## F11r, Junctional adhesion molecule A in Rattus norvegicus [Q9JHY1]

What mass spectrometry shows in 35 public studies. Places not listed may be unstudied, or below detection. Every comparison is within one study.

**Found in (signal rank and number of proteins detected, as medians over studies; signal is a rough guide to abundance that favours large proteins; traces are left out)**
• blood; no. 210 of 1400 (1 study)
• intestinal fluid; no. 200 of 480 (1 study)
• Sertoli cells; no. 700 of 4400 (1 study)
• lung; no. 930 of 5100 (3 studies, 630 to 1200)
• NR8383 cells; no. 1000 of 6000 (1 study)
• glomerulus; no. 1000 of 6200 (1 study)
• urine; no. 630 of 1900 (1 study)
• kidney tubules; no. 1500 of 5900 (1 study)
• INS-1 cells; no. 1400 of 5000 (1 study)
• cultured neuronal cells; no. 1700 of 6300 (1 study)
• kidney; no. 1400 of 4000 (6 studies, 1300 to 2500)
• liver; no. 1400 of 2800 (11 studies, middle half 1300 to 1700)
• spleen; no. 1400 of 2600 (1 study)
• heart primordium; no. 2500 of 7200 (1 study)
• INS-1 832/13 cells; no. 1700 of 3200 (1 study)
• submandibular gland; no. 2100 of 4700 (1 study)
• prostate; no. 2000 of 3900 (1 study)
• testis; no. 1900 of 2900 (3 studies, 1700 to 2500)
• heart; no. 2900 of 6500 (2 studies, 2300 to 3500)
• cardiomyocytes; no. 2500 of 4700 (2 studies, 1800 to 3200)
• primitive heart tube; no. 3100 of 7100 (1 study)
• heart left ventricle; no. 2200 of 3400 (1 study)
• spinal cord; no. 3700 of 6000 (2 studies, 3200 to 4300)
• INS-1E cells; no. 5600 of 10000 (1 study)

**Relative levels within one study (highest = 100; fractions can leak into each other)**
• lung 100, liver 37, kidney 31, spleen 23, down to brain 2
• lung 100, testis 28, kidney 27
• microvascular fragment spheroids 100, angiotumoroids 19

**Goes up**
• angiotumoroids of primary rat breast tumor cells co-cultured with adipose-derived microvascular fragments in low-attachment culture vs spheroids of primary rat breast tumor cells grown in low-attachment culture | angiotumoroid (tumor cells plus microvascular fragments) vs tumor cell spheroid | quantified only in Angiotumoroid (n=4)

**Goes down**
• angiotumoroids of primary rat breast tumor cells co-cultured with adipose-derived microvascular fragments in low-attachment culture vs spheroids of rat adipose-derived microvascular fragments grown in low-attachment culture | angiotumoroid (tumor cells plus microvascular fragments) vs microvascular fragment spheroid | 5.2x (n=4)
• liver of male Sprague-Dawley rats | pork protein diet vs casein diet | 1.7x (n=10)

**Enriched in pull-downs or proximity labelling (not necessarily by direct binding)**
• streptavidin pull-downs of pacSph-labelled sphingolipid-protein complexes from Sgpl1-knockout rat Ins1E cells | UV crosslinking vs no UV, after pacSph labelling | 3.2x (n=4, technical repeats)

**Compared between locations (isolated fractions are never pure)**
• Rattus norvegicus | brain vs liver | quantified only in liver (n=3)
• Rattus norvegicus INS-1E cells | cytoplasm vs total lysate | 10x lower (n=3)
• Rattus norvegicus | kidney vs lung | 2.9x lower (n=8, technical repeats)
• Rattus norvegicus | liver vs brain | 16x higher (n=8, technical repeats)
• Rattus norvegicus | lung vs kidney | 3.5x higher (n=4)